**Bacteroides thetaiotaomicron BT_1450 Propionyl-CoA carboxylase beta chain [Q8A7S4]**

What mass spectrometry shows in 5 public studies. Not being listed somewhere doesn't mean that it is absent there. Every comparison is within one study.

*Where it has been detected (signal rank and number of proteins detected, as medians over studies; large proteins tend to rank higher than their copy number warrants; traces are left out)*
cultured cells (Bacteroides thetaiotaomicron with Agathobacter rectalis) [#620 of 2000 (1 study)]
cultured cells [#930 of 1900 (4 studies, 120 to 1200)]

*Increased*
egg-white protein vs glucose as sole carbon source — Bacteroides thetaiotaomicron VPI-5482 cultures in minimal medium — 8.1x (n=3)
mucin vs glucose as sole carbon source — Bacteroides thetaiotaomicron VPI-5482 cultures in minimal medium — 7.1x (n=3)
soy protein vs glucose as sole carbon source — Bacteroides thetaiotaomicron VPI-5482 cultures in minimal medium — 6.4x (n=3)
egg-white protein vs yeast protein as sole carbon source — Bacteroides thetaiotaomicron VPI-5482 cultures in minimal medium — 2.3x (n=4)
bamH deletion vs wild type — total membrane fraction of Bacteroides thetaiotaomicron VPI-5482 cultured anaerobically in rich medium — 1.9x (n=3)
co-culture with Agathobacter rectalis vs mono-culture — Bacteroides thetaiotaomicron grown anaerobically in mGAM medium — 1.6x (n=4)
BT1221 (G6PDH) deletion vs wild type — whole cells of Bacteroides thetaiotaomicron VPI-5482 — 2.7x (n=6)
rokA (glucokinase) deletion vs wild type — whole cells of Bacteroides thetaiotaomicron VPI-5482 — 4.8x (n=5)
rokA deletion in ppGpp0 background vs ppGpp0 alone — whole cells of Bacteroides thetaiotaomicron VPI-5482 — 3.2x (n=6)